PP_3796 L-ornithine N5-oxygenase in Pseudomonas putida

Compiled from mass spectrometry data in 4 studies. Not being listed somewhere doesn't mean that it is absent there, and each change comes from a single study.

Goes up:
• Pseudomonas putida KT2440 wild-type strain cultures | acetate vs glucose as carbon source | 2.8-fold (n=3)
• Pseudomonas putida KT2440 engineered strain 2595 | 24 h vs 8 h in tubes | quantified only in tube 24 h (n=3)
• genome-reduced Pseudomonas putida KT2440 SEM1.4 cells grown on acetate minimal medium | gacA E197K and fabB L77P double mutant vs parental strain, both grown in 100 mM acetate | quantified only in Double mutant (n=4)

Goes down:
• cells of engineered Pseudomonas putida KT2440 strains | high sugar mixture vs glucose minimal medium, evolved strain LSM1 | 14-fold (n=4)